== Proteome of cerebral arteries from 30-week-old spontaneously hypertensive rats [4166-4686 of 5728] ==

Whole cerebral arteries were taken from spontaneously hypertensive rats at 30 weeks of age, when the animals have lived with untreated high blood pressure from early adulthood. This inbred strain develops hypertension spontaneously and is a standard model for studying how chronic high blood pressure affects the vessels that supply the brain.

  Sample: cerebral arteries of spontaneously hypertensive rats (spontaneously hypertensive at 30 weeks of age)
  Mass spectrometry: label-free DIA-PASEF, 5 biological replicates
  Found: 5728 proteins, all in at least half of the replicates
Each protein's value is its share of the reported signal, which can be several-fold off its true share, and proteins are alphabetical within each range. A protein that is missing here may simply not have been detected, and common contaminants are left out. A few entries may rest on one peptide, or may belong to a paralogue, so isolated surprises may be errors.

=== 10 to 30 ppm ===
gene,protein_name
2510039O18Rikl,
6430548M08Rikl,
AABR07001902.1,
Abca1,
Abcb4,Phosphatidylcholine translocator ABCB4
Abcd1,ATP-binding cassette sub-family D member 1
Abcf3,ATP-binding cassette sub-family F member 3
Abcg3,
Abhd14a,Protein ABHD14A
Acad11,Acyl-CoA dehydrogenase family member 11
Acbd5,Acyl-CoA-binding domain-containing protein 5
Acbd6,Acyl-CoA-binding domain-containing protein 6
Ace2,Angiotensin-converting enzyme 2
Acot3,
Acsl4,Long-chain-fatty-acid--CoA ligase 4
Adam9,
Adck5,
Adgrl2,Adhesion G protein-coupled receptor L2
Adhfe1,"Hydroxyacid-oxoacid transhydrogenase, mitochondrial"
Adss1,
Agfg2,
Ahi1,Jouberin
Akap1,"A-kinase anchor protein 1, mitochondrial"
Akap10,
Akap11,A-kinase anchor protein 11
Akap5,A-kinase anchor protein 5
Akr1b7,Aldo-keto reductase family 1 member B7
Akr1b8,
Aldh1a3,Retinaldehyde dehydrogenase 3
Alox12,Polyunsaturated fatty acid lipoxygenase ALOX12
Amfr,
Ankle2,Ankyrin repeat and LEM domain-containing protein 2
Ankrd46,Ankyrin repeat domain-containing protein 46
Ano8,
Ap4m1,AP-4 complex subunit mu-1
Araf,Serine/threonine-protein kinase A-Raf
Arhgap24,Rho GTPase-activating protein 24
Arhgap29,Rho GTPase-activating protein 29
Arhgap45,
Arhgap6,
Arhgef18,
Arhgef40,
Arl1,ADP-ribosylation factor-like protein 1
Armc9,LisH domain-containing protein ARMC9
Armt1,Damage-control phosphatase ARMT1
Arpp19,cAMP-regulated phosphoprotein 19
Ascc1,
Atp11b,
Atp6ap1,V-type proton ATPase subunit S1
Atpaf2,
Avil,Advillin
B4galt4,"Beta-1,4-galactosyltransferase 4"
Bcar1,Breast cancer anti-estrogen resistance protein 1
Bcl2,Apoptosis regulator Bcl-2
Bin3,Bridging integrator 3
Bltp1,
Bltp3b,
Bmpr2,
Bnip1,Vesicle transport protein SEC20
Bod1l1,
Brd2,Bromodomain-containing protein 2
Brd9,
Bsn,Protein bassoon
Bst1,ADP-ribosyl cyclase/cyclic ADP-ribose hydrolase 2
Bud31,Protein BUD31 homolog
C1h11orf58,
C2cd2,
Cacnb2,Voltage-dependent L-type calcium channel subunit beta-2
Calhm2,Calcium homeostasis modulator protein 2
Camk2b,Calcium/calmodulin-dependent protein kinase type II subunit beta
Camsap1,Calmodulin-regulated spectrin-associated protein 1
Carmil1,
Caskin1,Caskin-1
Casp12,Caspase-12
Casp3,Caspase-3
Cbl,
Cbx3,
Cc2d1a,Coiled-coil and C2 domain-containing protein 1A
Cc2d2a,
Ccdc141,Coiled-coil domain-containing protein 141
Ccdc25,
Cd14,Monocyte differentiation antigen CD14
Cd276,CD276 antigen
Cd302,CD302 antigen
Cd74,H-2 class II histocompatibility antigen gamma chain
Cdc16,
Cdh2,Cadherin-2
Cdkn1c,
Cend1,Cell cycle exit and neuronal differentiation protein 1
Cep192,
Cers1,
Cherp,
Chkb,Choline/ethanolamine kinase
Chm,Rab proteins geranylgeranyltransferase component A 1
Chmp4c,Charged multivesicular body protein 4c
Chn2,Beta-chimaerin
Clcn2,Chloride channel protein 2
Clcn5,H(+)/Cl(-) exchange transporter 5
Clec2l,C-type lectin domain family 2 member L
Clstn1,Calsyntenin-1
Cmklr1,Chemerin-like receptor 1
Cmtr1,Cap-specific mRNA (nucleoside-2'-O-)-methyltransferase 1
Cndp1,Beta-Ala-His dipeptidase
Coa7,
Cog5,
Commd7,
Commd8,
Cops7b,
Cpne8,
Cpsf2,
Crlf3,
Crtac1,
Csf1r,Macrophage colony-stimulating factor 1 receptor
Cstf1,Cleavage stimulation factor subunit 1
Ctps2,CTP synthase 2
Cyb5r2,NADH-cytochrome b5 reductase 2
Cybrd1,Plasma membrane ascorbate-dependent reductase CYBRD1
Cystm1,
Dab2ip,Disabled homolog 2-interacting protein
Dagla,Diacylglycerol lipase-alpha
Dchs1,Protocadherin-16
Ddx39a,ATP-dependent RNA helicase DDX39A
Dennd5a,DENN domain-containing protein 5A
Denr,
Dhcr7,7-dehydrocholesterol reductase
Dlg4,Disks large homolog 4
Dmtn,
Dnajc19,
Dnase1l1,Deoxyribonuclease-1-like 1
Dnase2,Deoxyribonuclease-2-alpha
Dnmbp,Dynamin-binding protein
Dnmt1,DNA (cytosine-5)-methyltransferase 1
Dok1,Docking protein 1
Dpp6,A-type potassium channel modulatory protein DPP6
Ece2,
Eci3,
Ecm1,Extracellular matrix protein 1
Edem3,
Efemp1,EGF-containing fibulin-like extracellular matrix protein 1
Ehhadh,Peroxisomal bifunctional enzyme
Eif2b1,Translation initiation factor eIF2B subunit alpha
Eif2b4,Translation initiation factor eIF2B subunit delta
Eif4e3,
Eif4g3,
Elmo1,
Elmod2,
Eml3,
Enoph1,Enolase-phosphatase E1
ENSRNOG00000069809,Uncharacterized protein
Eps15,
Ercc2,
Erlin1,
Ermard,Endoplasmic reticulum membrane-associated RNA degradation protein
Exoc3,Exocyst complex component 3
Exosc10,Exosome complex component 10
Exosc5,
F5,
Fam89b,Leucine repeat adapter protein 25
Fas,Tumor necrosis factor receptor superfamily member 6
Fbxo30,F-box only protein 30
Fer,Tyrosine-protein kinase Fer
Fetub,Fetuin-B
Fez2,Fasciculation and elongation protein zeta-2
Fgfr1op2,FGFR1 oncogene partner 2 homolog
Fgfr3,
Fibin,Fin bud initiation factor homolog
Fmc1,Protein FMC1 homolog
Fndc3a,
Foxk1,
Frk,Tyrosine-protein kinase FRK
Fut11,GDP-fucose protein O-fucosyltransferase 4
Fyn,Tyrosine-protein kinase Fyn
Fzd7,
Gabpa,
Gad2,Glutamate decarboxylase 2
Gc,Vitamin D-binding protein
Gdap1,
Get4,
Gfm2,"Ribosome-releasing factor 2, mitochondrial"
Gigyf2,
Gja4,Gap junction alpha-4 protein
Gk,Glycerol kinase
Gls2,"Glutaminase liver isoform, mitochondrial"
GLTP,Glycolipid transfer protein
Gne,Bifunctional UDP-N-acetylglucosamine 2-epimerase/N-acetylmannosamine kinase
Gnpda2,
Gopc,
Gpc1,Glypican-1
Gpcpd1,Glycerophosphocholine phosphodiesterase GPCPD1
Gpr37l1,G-protein coupled receptor 37-like 1
Gprasp1,G-protein coupled receptor-associated sorting protein 1
Grb10,Growth factor receptor-bound protein 10
Grk6,G protein-coupled receptor kinase 6
Gstm6,
Hba-a1,
Hcls1,
Hdac2,
Hexim1,Protein HEXIM1
Hgsnat,
Hint3,Adenosine 5'-monophosphoramidase HINT3
Hopx,Homeodomain-only protein
Hspa4l,Heat shock 70 kDa protein 4L
Hspbp1,Hsp70-binding protein 1
Htatsf1,
Hypk,
Ifi35,
Ift20,
Ift22,Intraflagellar transport protein 22 homolog
Igf1r,Insulin-like growth factor 1 receptor
Ighm,
Ip6k1,Inositol hexakisphosphate kinase 1
Iqgap2,
Iqsec2,
Ireb2,Iron-responsive element-binding protein 2
Irgq,
Isy1,Pre-mRNA-splicing factor ISY1 homolog
Itga2,
Itga2b,
Itih2,
Itm2a,
Itprid2,
Kank3,
Kcmf1,
Kcnmb1,Calcium-activated potassium channel subunit beta-1
Keap1,Kelch-like ECH-associated protein 1
Kidins220,Kinase D-interacting substrate of 220 kDa
Kif3b,
Kifbp,KIF-binding protein
Krit1,
Lamtor1,Ragulator complex protein LAMTOR1
Lars2,
Ldlrad3,
Leo1,RNA polymerase-associated protein LEO1
Lix1l,LIX1-like protein
Lnpk,
LOC103693281,Activated RNA polymerase II transcriptional coactivator p15
LOC679594,
Loxl1,
Loxl3,
Lrch3,
Lrp1b,
Lrrc32,
Lrrc8a,Volume-regulated anion channel subunit LRRC8A
Lsm12,
Ltn1,
Lyrm7,Complex III assembly factor LYRM7
M6pr,Cation-dependent mannose-6-phosphate receptor
Magi1,"Membrane-associated guanylate kinase, WW and PDZ domain-containing protein 1"
Man1a1,
Man1b1,"Endoplasmic reticulum mannosyl-oligosaccharide 1,2-alpha-mannosidase"
Man1c1,
Map2k7,Dual specificity mitogen-activated protein kinase kinase 7
Map4k5,
Mapkapk3,MAP kinase-activated protein kinase 3
Mapkapk5,
Mark2,Serine/threonine-protein kinase MARK2
Matn2,
Mcmbp,Mini-chromosome maintenance complex-binding protein
Mfap5,
Mib1,
Micu2,"Calcium uptake protein 2, mitochondrial"
Micu3,"Calcium uptake protein 3, mitochondrial"
Minpp1,Multiple inositol polyphosphate phosphatase 1
Mmp17,
Mocs1,
Morf4l1,Mortality factor 4-like protein 1
Mrpl1,
Mrpl10,Large ribosomal subunit protein uL10m
Mrpl13,
Mrpl19,
Mrpl28,
Mrpl43,
Mrps18b,
Mrps21,
Mrtfb,
Mt3,Metallothionein-3
Mtmr12,Myotubularin-related protein 12
Mto1,
Mtr,Methionine synthase
Mug1,Murinoglobulin-1
Myo9a,Unconventional myosin-IXa
Naa25,"N-alpha-acetyltransferase 25, NatB auxiliary subunit"
Naa35,"N-alpha-acetyltransferase 35, NatC auxiliary subunit"
Naa38,
Naalad2,
Nap1l5,Nucleosome assembly protein 1-like 5
Nat10,
Ncor1,Nuclear receptor corepressor 1
Ncstn,Nicastrin
Nde1,Nuclear distribution protein nudE homolog 1
Ndufaf5,"Arginine-hydroxylase NDUFAF5, mitochondrial"
Ndufaf7,"Protein arginine methyltransferase NDUFAF7, mitochondrial"
Nedd4l,
Nelfa,
Nelfb,
Nf2,Merlin
Nfxl1,
Ngfr,Tumor necrosis factor receptor superfamily member 16
Ngly1,Peptide-N(4)-(N-acetyl-beta-glucosaminyl)asparagine amidase
Nhlrc3,
Nmnat3,
Nmt1,Glycylpeptide N-tetradecanoyltransferase 1
Nol3,Nucleolar protein 3
Nrbp1,
Ntm,Neurotrimin
Nudcd3,
Nudt16l1,
Nup35,Nucleoporin NUP35
Nup50,Nuclear pore complex protein Nup50
Nup88,Nuclear pore complex protein Nup88
Oard1,
Oas1k,
Ogfr,Opioid growth factor receptor
Osbpl2,
Otud4,
Otud6b,
Oxt,Oxytocin-neurophysin 1
P3h1,Prolyl 3-hydroxylase 1
Pabpc4,
Pafah2,"Platelet-activating factor acetylhydrolase 2, cytoplasmic"
Pak3,Serine/threonine-protein kinase PAK 3
Pals1,Protein PALS1
Paox,
Pcdh18,
Pcif1,
Pcnp,PEST proteolytic signal-containing nuclear protein
Pde12,"2',5'-phosphodiesterase 12"
Pex16,
Pex6,Peroxisomal ATPase PEX6
Pgap1,GPI inositol-deacylase
Phactr4,
Phf1,
Phyhipl,Phytanoyl-CoA hydroxylase-interacting protein-like
Pi16,
Pik3ca,"Phosphatidylinositol 4,5-bisphosphate 3-kinase catalytic subunit alpha isoform"
Pip4k2b,Phosphatidylinositol 5-phosphate 4-kinase type-2 beta
Pisd,"Phosphatidylserine decarboxylase proenzyme, mitochondrial"
Pkd2,
Pkia,cAMP-dependent protein kinase inhibitor alpha
Plekha2,
Plekha5,
Plin4,
Pls1,
Plxna2,
Plxnc1,
Plxnd1,
Pmvk,
Pnpla8,Calcium-independent phospholipase A2-gamma
Polb,DNA polymerase beta
Polr2c,
Ppcdc,
Ppcs,
Ppp1cc,Serine/threonine-protein phosphatase PP1-gamma catalytic subunit
Ppp4r2,
Prepl,Prolyl endopeptidase-like
Prex1,
Prkag1,5'-AMP-activated protein kinase subunit gamma-1
Prkag2,
Prkce,Protein kinase C epsilon type
Prkcg,Protein kinase C gamma type
Prmt9,
Prorsd1,
Prpf38b,Pre-mRNA-splicing factor 38B
Prrc2a,Protein PRRC2A
Prtfdc1,
Psme4,
Psmg1,
Ptges,Prostaglandin E synthase
Ptpn6,Tyrosine-protein phosphatase non-receptor type 6
Pycard,
Qtrt2,
Rab3b,Ras-related protein Rab-3B
Rab3c,Ras-related protein Rab-3C
Rabl6,
Rap2a,
Rasa4,
Rasal2,
Rassf2,Ras association domain-containing protein 2
Rassf3,
Rbm6,
Rbmx,"RNA-binding motif protein, X chromosome"
Rbsn,
Rcbtb2,RCC1 and BTB domain-containing protein 2
Reep2,
Rem1,
Retreg2,Reticulophagy regulator 2
RGD1562404,
Rida,2-iminobutanoate/2-iminopropanoate deaminase
Ripor1,Rho family-interacting cell polarization regulator 1
Rmdn1,Regulator of microtubule dynamics protein 1
Rmnd5a,
Rnase4,Ribonuclease 4
Rnf121,
Rnf167,E3 ubiquitin-protein ligase RNF167
Rnf20,
Rnf214,
Rnf7,
Robo2,
Rpap2,RNA polymerase II subunit B1 CTD phosphatase Rpap2
Rpl7,Large ribosomal subunit protein uL30
Rraga,Ras-related GTP-binding protein A
Rskr,
RT1-Ba,"Rano class II histocompatibility antigen, B alpha chain"
Ruvbl1,RuvB-like 1
Rwdd4,RWD domain-containing protein 4
S100a8,Protein S100-A8
Safb2,
Scaf11,
Scaf4,SR-related and CTD-associated factor 4
Scai,
Scn2b,Sodium channel regulatory subunit beta-2
Scyl1,N-terminal kinase-like protein
Sec24a,
Sema3g,
Serpina4,
Sgca,
Sh3pxd2a,
Shank3,SH3 and multiple ankyrin repeat domains protein 3
Shfl,Shiftless antiviral inhibitor of ribosomal frameshifting protein homolog
Sipa1,
Slc15a4,Solute carrier family 15 member 4
Slc22a5,Organic cation/carnitine transporter 2
Slc23a2,Solute carrier family 23 member 2
Slc25a16,Solute carrier family 25 member 16
Slc25a30,Kidney mitochondrial carrier protein 1
Slc25a44,
Slc33a1,Acetyl-coenzyme A transporter 1
Slc43a1,
Slc4a3,Anion exchange protein 3
Slc7a3,Cationic amino acid transporter 3
Slc9a9,Sodium/hydrogen exchanger 9
Smarca2,
Smarca4,SWI/SNF-related matrix-associated actin-dependent regulator of chromatin subfamily A member 4
Smyd3,
Snap23,Synaptosomal-associated protein 23
Sod3,Extracellular superoxide dismutase [Cu-Zn]
Sptlc2,Serine palmitoyltransferase 2
Sqstm1,Sequestosome-1
Srgap2,SLIT-ROBO Rho GTPase-activating protein 2
Ssrp1,FACT complex subunit SSRP1
St3gal6,"Type 2 lactosamine alpha-2,3-sialyltransferase"
Stard7,
Stat5b,Signal transducer and activator of transcription 5B
Stbd1,Starch-binding domain-containing protein 1
Stk11,Serine/threonine-protein kinase STK11
Stk39,STE20/SPS1-related proline-alanine-rich protein kinase
Ston1,
Stx16,
Stx17,Syntaxin-17
Sync,
Tdp2,Tyrosyl-DNA phosphodiesterase 2
Ten1,
Tet1,
Tfip11,Tuftelin-interacting protein 11
Tfrc,Transferrin receptor protein 1
Tgfbr3,Transforming growth factor beta receptor type 3
Th,Tyrosine 3-monooxygenase
Thbs3,
Them6,Protein THEM6
Thoc3,
Timm17a,Mitochondrial import inner membrane translocase subunit Tim17-A
Tk2,
Tm7sf2,
Tm7sf3,Transmembrane 7 superfamily member 3
Tmcc3,
Tmem123,Porimin
Tmem19,Transmembrane protein 19
Tmem254,Transmembrane protein 254
Tmem51,
Tnfaip8l2,Tumor necrosis factor alpha-induced protein 8-like protein 2
Tnfrsf11b,Tumor necrosis factor receptor superfamily member 11B
Tor1aip2,Torsin-1A-interacting protein 2
Tor1b,
Tpmt,Thiopurine S-methyltransferase
Tpst1,Protein-tyrosine sulfotransferase 1
Trim2,Tripartite motif-containing protein 2
Trim21,
Trim5,
Trmt1l,tRNA (guanine(27)-N(2))-dimethyltransferase
Trpm4,Transient receptor potential cation channel subfamily M member 4
Tstd3,
Ttl,Tubulin--tyrosine ligase
Ttll10,Protein polyglycylase TTLL10
Twsg1,
Txlna,
Tyw3,
Ube2f,NEDD8-conjugating enzyme UBE2F
Ubl5,
Ubxn6,
Uck1,
Uckl1,
Ufsp2,Ufm1-specific protease 2
Ugdh,UDP-glucose 6-dehydrogenase
Uprt,
Usp13,
Usp24,
Ust,
Vamp2,Vesicle-associated membrane protein 2
Vamp3,Vesicle-associated membrane protein 3
Vps18,
Vrk1,
Wdr18,WD repeat-containing protein 18
Wdr44,WD repeat-containing protein 44
Wdr45,WD repeat domain phosphoinositide-interacting protein 4
Wdr47,
Wdr7,WD repeat-containing protein 7
Xaf1,
Xdh,Xanthine dehydrogenase/oxidase
Xrn1,
Yes1,Tyrosine-protein kinase Yes
Ylpm1,YLP motif-containing protein 1
Zbtb7a,Zinc finger and BTB domain-containing protein 7A
Zc3h18,Zinc finger CCCH domain-containing protein 18
Zc3h4,
Zcchc8,
Zdhhc17,Palmitoyltransferase ZDHHC17
Zfand2b,AN1-type zinc finger protein 2B
Zfp36l2,
Zfp82,
Zfyve21,Zinc finger FYVE domain-containing protein 21
Zzef1,